**NP_001230317.1, heat shock protein beta-7 in Sus scrofa**

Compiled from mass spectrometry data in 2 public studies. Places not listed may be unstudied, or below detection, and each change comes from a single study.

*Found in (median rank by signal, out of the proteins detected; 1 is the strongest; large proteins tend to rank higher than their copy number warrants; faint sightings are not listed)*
- heart; no. 250 of 1300 (2 studies, 250 to 260)
- skeletal muscle; no. 460 of 1800 (2 studies, 390 to 530)
- skeletal muscle (thigh); no. 480 of 1700 (1 study)
- skeletal muscle (upper arm); no. 460 of 1600 (1 study)
- triceps brachii muscle; no. 480 of 950 (1 study)

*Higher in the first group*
- DMD exon 52 deletion vs wild type, 4 months old [skeletal muscle of domestic pigs]: 2.4x (n=4)
- DMD exon 52 deletion vs wild type, older than 6 months [skeletal muscle of domestic pigs]: 4.7x (n=2)